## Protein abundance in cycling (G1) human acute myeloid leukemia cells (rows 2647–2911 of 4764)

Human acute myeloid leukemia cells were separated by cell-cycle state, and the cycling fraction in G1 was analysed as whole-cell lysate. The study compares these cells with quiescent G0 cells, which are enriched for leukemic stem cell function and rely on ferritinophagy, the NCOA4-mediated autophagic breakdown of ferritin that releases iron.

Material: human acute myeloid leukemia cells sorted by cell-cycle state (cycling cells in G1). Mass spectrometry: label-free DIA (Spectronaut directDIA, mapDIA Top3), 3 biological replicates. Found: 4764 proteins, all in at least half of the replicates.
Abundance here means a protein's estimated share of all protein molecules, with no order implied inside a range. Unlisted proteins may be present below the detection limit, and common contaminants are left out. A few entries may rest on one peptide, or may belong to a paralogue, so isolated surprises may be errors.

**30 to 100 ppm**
gene_name	protein_id	name
AAMP	Q13685	Angio-associated migratory cell protein
AATF	Q9NY61	Protein AATF
ABCB10	Q9NRK6	ATP-binding cassette sub-family B member 10, mitochondrial
ABHD16A	O95870	Phosphatidylserine lipase ABHD16A
ADISSP	Q9GZN8	Adipose-secreted signaling protein
AGPAT5	Q9NUQ2	1-acyl-sn-glycerol-3-phosphate acyltransferase epsilon
AKAP17A	Q02040	A-kinase anchor protein 17A
AKT1	P31749	RAC-alpha serine/threonine-protein kinase
ALG10	Q5BKT4	Dol-P-Glc:Glc(2)Man(9)GlcNAc(2)-PP-Dol alpha-1,2-glucosyltransferase
AMPD3	Q01432	AMP deaminase 3
ANKRD13A	Q8IZ07	Ankyrin repeat domain-containing protein 13A
AP1S1	P61966	AP-1 complex subunit sigma-1A
AP3D1	O14617	AP-3 complex subunit delta-1
ARFGAP1	Q8N6T3	ADP-ribosylation factor GTPase-activating protein 1
ARHGEF40	Q8TER5	Rho guanine nucleotide exchange factor 40
ARHGEF7	Q14155	Rho guanine nucleotide exchange factor 7
ARL2	P36404	ADP-ribosylation factor-like protein 2
ARMC1	Q9NVT9	Armadillo repeat-containing protein 1
ATM	Q13315	Serine-protein kinase ATM
ATP6V0C	P27449	V-type proton ATPase 16 kDa proteolipid subunit c
ATP6V0D1	P61421	V-type proton ATPase subunit d 1
ATP6V1C1	P21283	V-type proton ATPase subunit C 1
ATXN3	P54252	Ataxin-3
BCL11A	Q9H165	BCL11 transcription factor A
BCL2	P10415	Apoptosis regulator Bcl-2
BCS1L	Q9Y276	Mitochondrial chaperone BCS1
BUD31	P41223	Protein BUD31 homolog
C11orf98	E9PRG8	Uncharacterized protein C11orf98
CBL	P22681	E3 ubiquitin-protein ligase CBL
CBX8	Q9HC52	Chromobox protein homolog 8
CCDC47	Q96A33	PAT complex subunit CCDC47
CCDC86	Q9H6F5	Coiled-coil domain-containing protein 86
CCNK	O75909	Cyclin-K
CDC40	O60508	Pre-mRNA-processing factor 17
CDK5RAP3	Q96JB5	CDK5 regulatory subunit-associated protein 3
CDS2	O95674	Phosphatidate cytidylyltransferase 2
CHMP2A	O43633	Charged multivesicular body protein 2a
CHMP6	Q96FZ7	Charged multivesicular body protein 6
CHP1	Q99653	Calcineurin B homologous protein 1
CLTB	P09497	Clathrin light chain B
CLUH	O75153	Clustered mitochondria protein homolog
CNOT10	Q9H9A5	CCR4-NOT transcription complex subunit 10
CNOT9	Q92600	CCR4-NOT transcription complex subunit 9
COMMD9	Q9P000	COMM domain-containing protein 9
COPS5	Q92905	COP9 signalosome complex subunit 5
CRYBG1	Q9Y4K1	Beta/gamma crystallin domain-containing protein 1
CYFIP1	Q7L576	Cytoplasmic FMR1-interacting protein 1
CYP51A1	Q16850	Lanosterol 14-alpha demethylase
DCAF1	Q9Y4B6	DDB1- and CUL4-associated factor 1
DDX51	Q8N8A6	ATP-dependent RNA helicase DDX51
DHRS7B	Q6IAN0	Dehydrogenase/reductase SDR family member 7B
DHTKD1	Q96HY7	2-oxoadipate dehydrogenase complex component E1
DHX37	Q8IY37	Probable ATP-dependent RNA helicase DHX37
DMAP1	Q9NPF5	DNA methyltransferase 1-associated protein 1
DNAJC19	Q96DA6	Mitochondrial import inner membrane translocase subunit TIM14
DNAJC2	Q99543	DnaJ homolog subfamily C member 2
DNAJC3	Q13217	DnaJ homolog subfamily C member 3
DOCK10	Q96BY6	Dedicator of cytokinesis protein 10
DR1	Q01658	Protein Dr1
EBNA1BP2	Q99848	Probable rRNA-processing protein EBP2
EED	O75530	Polycomb protein EED
EFL1	Q7Z2Z2	Elongation factor-like GTPase 1
EIF2B2	P49770	Translation initiation factor eIF2B subunit beta
EIF2D	P41214	Eukaryotic translation initiation factor 2D
ELP2	Q6IA86	Elongator complex protein 2
EMC4	Q5J8M3	ER membrane protein complex subunit 4
EML3	Q32P44	Echinoderm microtubule-associated protein-like 3
EML4	Q9HC35	Echinoderm microtubule-associated protein-like 4
ERI1	Q8IV48	3'-5' exoribonuclease 1
EXOC3	O60645	Exocyst complex component 3
EXOC6	Q8TAG9	Exocyst complex component 6
FGD3	Q5JSP0	FYVE, RhoGEF and PH domain-containing protein 3
FHIP2A	Q5W0V3	FHF complex subunit HOOK interacting protein 2A
FKBP15	Q5T1M5	FK506-binding protein 15
FOCAD	Q5VW36	Focadhesin
FYTTD1	Q96QD9	UAP56-interacting factor
GATM	P50440	Glycine amidinotransferase, mitochondrial
GLG1	Q92896	Golgi apparatus protein 1
GMPR	P36959	GMP reductase 1
GNPNAT1	Q96EK6	Glucosamine 6-phosphate N-acetyltransferase
GOLPH3	Q9H4A6	Golgi phosphoprotein 3
GSK3B	P49841	Glycogen synthase kinase-3 beta
GTF3C1	Q12789	General transcription factor 3C polypeptide 1
GTF3C3	Q9Y5Q9	General transcription factor 3C polypeptide 3
HAGH	Q16775	Hydroxyacylglutathione hydrolase, mitochondrial
HMBS	P08397	Porphobilinogen deaminase
HMG20A	Q9NP66	High mobility group protein 20A
HMGN5	P82970	High mobility group nucleosome-binding domain-containing protein 5
HS1BP3	Q53T59	HCLS1-binding protein 3
HSD17B8	Q92506	(3R)-3-hydroxyacyl-CoA dehydrogenase
HSF1	Q00613	Heat shock factor protein 1
HSH2D	Q96JZ2	Hematopoietic SH2 domain-containing protein
IFT25	Q9Y547	Intraflagellar transport protein 25 homolog
IFT27	Q9BW83	Intraflagellar transport protein 27 homolog
IMP3	Q9NV31	U3 small nucleolar ribonucleoprotein protein IMP3
INPP5B	P32019	Type II inositol 1,4,5-trisphosphate 5-phosphatase
INPP5D	Q92835	Phosphatidylinositol 3,4,5-trisphosphate 5-phosphatase 1
INTS1	Q8N201	Integrator complex subunit 1
IPO9	Q96P70	Importin-9
IRGQ	Q8WZA9	Immunity-related GTPase family Q protein
ISG15	P05161	Ubiquitin-like protein ISG15
ISOC2	Q96AB3	Isochorismatase domain-containing protein 2
ITPR1	Q14643	Inositol 1,4,5-trisphosphate-gated calcium channel ITPR1
KGD4	P82909	Alpha-ketoglutarate dehydrogenase component 4
KLC1	Q07866	Kinesin light chain 1
KPNA2	P52292	Importin subunit alpha-1
LARP4B	Q92615	La-related protein 4B
LCLAT1	Q6UWP7	Lysocardiolipin acyltransferase 1
LEMD3	Q9Y2U8	Inner nuclear membrane protein Man1
LEO1	Q8WVC0	RNA polymerase-associated protein LEO1
LIG1	P18858	DNA ligase 1
LIMA1	Q9UHB6	LIM domain and actin-binding protein 1
LRWD1	Q9UFC0	Leucine-rich repeat and WD repeat-containing protein 1
LSM12	Q3MHD2	Protein LSM12
LYPLAL1	Q5VWZ2	Lysophospholipase-like protein 1
MAP2K6	P52564	Dual specificity mitogen-activated protein kinase kinase 6
MBLAC2	Q68D91	Acyl-coenzyme A thioesterase MBLAC2
MCAT	Q8IVS2	Malonyl-CoA-acyl carrier protein transacylase, mitochondrial
MPC2	O95563	Mitochondrial pyruvate carrier 2
MRPL15	Q9P015	Large ribosomal subunit protein uL15m
MRPL23	Q16540	Large ribosomal subunit protein uL23m
MRPL40	Q9NQ50	Large ribosomal subunit protein mL40
MRPL58	Q14197	Large ribosomal subunit protein mL62
MRPS14	O60783	Small ribosomal subunit protein uS14m
MRPS18A	Q9NVS2	Large ribosomal subunit protein mL66
MTPN	P58546	Myotrophin
MTR	Q99707	Methionine synthase
MVP	Q14764	Major vault protein
NAA25	Q14CX7	N-alpha-acetyltransferase 25, NatB auxiliary subunit
NCAPG	Q9BPX3	Condensin complex subunit 3
NCBP3	Q53F19	Nuclear cap-binding protein subunit 3
NCOR2	Q9Y618	Nuclear receptor corepressor 2
NDC1	Q9BTX1	Nucleoporin NDC1
NDUFB2	O95178	NADH dehydrogenase [ubiquinone] 1 beta subcomplex subunit 2, mitochondrial
NFS1	Q9Y697	Cysteine desulfurase
NFYC	Q13952	Nuclear transcription factor Y subunit gamma
NIBAN1	Q9BZQ8	Protein Niban 1
NKRF	O15226	NF-kappa-B-repressing factor
NLE1	Q9NVX2	Notchless protein homolog 1
NOC4L	Q9BVI4	Nucleolar complex protein 4 homolog
NOP14	P78316	Nucleolar protein 14
NR3C1	P04150	Glucocorticoid receptor
NRDC	O43847	Nardilysin
NRF1	Q16656	Nuclear respiratory factor 1
NUDT16	Q96DE0	U8 snoRNA-decapping enzyme
NUP188	Q5SRE5	Nucleoporin NUP188
OARD1	Q9Y530	ADP-ribose glycohydrolase OARD1
PBX2	P40425	Pre-B-cell leukemia transcription factor 2
PDLIM7	Q9NR12	PDZ and LIM domain protein 7
PDXK	O00764	Pyridoxal kinase
PFDN4	Q9NQP4	Prefoldin subunit 4
PIK3C3	Q8NEB9	Phosphatidylinositol 3-kinase catalytic subunit type 3
PIK3R4	Q99570	Phosphoinositide 3-kinase regulatory subunit 4
PITPNA	Q00169	Phosphatidylinositol transfer protein alpha isoform
PLBD2	Q8NHP8	Putative phospholipase B-like 2
PLEKHO2	Q8TD55	Pleckstrin homology domain-containing family O member 2
PLGRKT	Q9HBL7	Plasminogen receptor (KT)
PLP2	Q04941	Proteolipid protein 2
PNKD	Q8N490	Probable thioesterase PNKD
POFUT1	Q9H488	GDP-fucose protein O-fucosyltransferase 1
POLR1A	O95602	DNA-directed RNA polymerase I subunit RPA1
POLR2G	P62487	DNA-directed RNA polymerase II subunit RPB7
POLR2H	P52434	DNA-directed RNA polymerases I, II, and III subunit RPABC3
POLR3A	O14802	DNA-directed RNA polymerase III subunit RPC1
POLR3F	Q9H1D9	DNA-directed RNA polymerase III subunit RPC6
PPHLN1	Q8NEY8	Periphilin-1
PPP4R3B	Q5MIZ7	Serine/threonine-protein phosphatase 4 regulatory subunit 3B
PPP6R3	Q5H9R7	Serine/threonine-protein phosphatase 6 regulatory subunit 3
PRKAG1	P54619	5'-AMP-activated protein kinase subunit gamma-1
PRKD2	Q9BZL6	Serine/threonine-protein kinase D2
PTGR3	Q8N4Q0	Prostaglandin reductase 3
PTPN2	P17706	Tyrosine-protein phosphatase non-receptor type 2
PXMP2	Q9NR77	Peroxisomal membrane protein 2
PYCR3	Q53H96	Pyrroline-5-carboxylate reductase 3
QRICH1	Q2TAL8	Transcriptional regulator QRICH1
RAB31	Q13636	Ras-related protein Rab-31
RAB3GAP1	Q15042	Rab3 GTPase-activating protein catalytic subunit
RAB4B	P61018	Ras-related protein Rab-4B
RABEP2	Q9H5N1	Rab GTPase-binding effector protein 2
RBM33	Q96EV2	RNA-binding protein 33
RBM34	P42696	RNA-binding protein 34
RBM4	Q9BWF3	RNA-binding protein 4
RCC1L	Q96I51	RCC1-like G exchanging factor-like protein
REL	Q04864	Proto-oncogene c-Rel
REPS1	Q96D71	RalBP1-associated Eps domain-containing protein 1
REXO2	Q9Y3B8	Oligoribonuclease, mitochondrial
RFLNB	Q8N5W9	Refilin-B
RGS19	P49795	Regulator of G-protein signaling 19
RIPK1	Q13546	Receptor-interacting serine/threonine-protein kinase 1
RNF114	Q9Y508	E3 ubiquitin-protein ligase RNF114
ROCK1	Q13464	Rho-associated protein kinase 1
RPAP1	Q9BWH6	RNA polymerase II-associated protein 1
RPP30	P78346	Ribonuclease P protein subunit p30
RPRD1A	Q96P16	Regulation of nuclear pre-mRNA domain-containing protein 1A
RPS6KA4	O75676	Ribosomal protein S6 kinase alpha-4
SAP130	Q9H0E3	Histone deacetylase complex subunit SAP130
SBNO1	A3KN83	Protein strawberry notch homolog 1
SCAMP1	O15126	Secretory carrier-associated membrane protein 1
SCYL2	Q6P3W7	SCY1-like protein 2
SEC24D	O94855	Protein transport protein Sec24D
SLC12A6	Q9UHW9	Solute carrier family 12 member 6
SLC25A22	Q9H936	Mitochondrial glutamate carrier 1
SLC4A1AP	Q9BWU0	Kanadaptin
SMAD2	Q15796	Mothers against decapentaplegic homolog 2
SMAP	O00193	Small acidic protein
SNAPIN	O95295	SNARE-associated protein Snapin
SNCA	P37840	Alpha-synuclein
SPCS1	Q9Y6A9	Signal peptidase complex subunit 1
SPNS3	Q6ZMD2	Protein spinster homolog 3
STAM	Q92783	Signal transducing adapter molecule 1
STK11IP	Q8N1F8	Serine/threonine-protein kinase 11-interacting protein
STRN3	Q13033	Striatin-3
STX17	P56962	Syntaxin-17
STXBP5	Q5T5C0	Syntaxin-binding protein 5
SUDS3	Q9H7L9	Sin3 histone deacetylase corepressor complex component SDS3
SUPT6H	Q7KZ85	Transcription elongation factor SPT6
SYMPK	Q92797	Symplekin
TBC1D13	Q9NVG8	TBC1 domain family member 13
TBK1	Q9UHD2	Serine/threonine-protein kinase TBK1
TDP1	Q9NUW8	Tyrosyl-DNA phosphodiesterase 1
TERF2	Q15554	Telomeric repeat-binding factor 2
THADA	Q6YHU6	tRNA (32-2'-O)-methyltransferase regulator THADA
THNSL1	Q8IYQ7	Threonine synthase-like 1
TIMM10	P62072	Mitochondrial import inner membrane translocase subunit Tim10
TIMM23/TIMM23B	O14925	Mitochondrial import inner membrane translocase subunit Tim23
TM7SF3	Q9NS93	Transmembrane 7 superfamily member 3
TMEM109	Q9BVC6	Voltage-gated monoatomic cation channel TMEM109
TMEM192	Q8IY95	Transmembrane protein 192
TMT1B	Q6UX53	Thiol S-methyltransferase TMT1B
TNPO3	Q9Y5L0	Transportin-3
TOLLIP	Q9H0E2	Toll-interacting protein
TOM1	O60784	Target of Myb1 membrane trafficking protein
TOR4A	Q9NXH8	Torsin-4A
TRAM1	Q15629	Translocating chain-associated membrane protein 1
TRAPPC4	Q9Y296	Trafficking protein particle complex subunit 4
TRIM24	O15164	Transcription intermediary factor 1-alpha
TRIP13	Q15645	Pachytene checkpoint protein 2 homolog
TRIP6	Q15654	Thyroid receptor-interacting protein 6
TRMT1	Q9NXH9	tRNA (guanine(26)-N(2))-dimethyltransferase
TRMT2A	Q8IZ69	tRNA (uracil-5-)-methyltransferase homolog A
TRMT61A	Q96FX7	tRNA (adenine(58)-N(1))-methyltransferase catalytic subunit TRMT61A
TTC4	O95801	Tetratricopeptide repeat protein 4
TYMS	P04818	Thymidylate synthase
UBA5	Q9GZZ9	Ubiquitin-like modifier-activating enzyme 5
UBR4	Q5T4S7	E3 ubiquitin-protein ligase UBR4
UTP4	Q969X6	U3 small nucleolar RNA-associated protein 4 homolog
UTP6	Q9NYH9	U3 small nucleolar RNA-associated protein 6 homolog
VIRMA	Q69YN4	Protein virilizer homolog
VPS28	Q9UK41	Vacuolar protein sorting-associated protein 28 homolog
VPS33B	Q9H267	Vacuolar protein sorting-associated protein 33B
WASHC5	Q12768	WASH complex subunit 5
WDFY4	Q6ZS81	WD repeat- and FYVE domain-containing protein 4
WDR46	O15213	WD repeat-containing protein 46
WDR7	Q9Y4E6	WD repeat-containing protein 7
WDR81	Q562E7	WD repeat-containing protein 81
XPOT	O43592	Exportin-T
YARS2	Q9Y2Z4	Tyrosine--tRNA ligase, mitochondrial
YES1	P07947	Tyrosine-protein kinase Yes
YTHDF2	Q9Y5A9	YTH domain-containing family protein 2
ZC3HC1	Q86WB0	Zinc finger C3HC-type protein 1
ZKSCAN1	P17029	Zinc finger protein with KRAB and SCAN domains 1
ZMYM4	Q5VZL5	Zinc finger MYM-type protein 4
ZNF638	Q14966	Zinc finger protein 638
ZRANB2	O95218	Zinc finger Ran-binding domain-containing protein 2
ZW10	O43264	Centromere/kinetochore protein zw10 homolog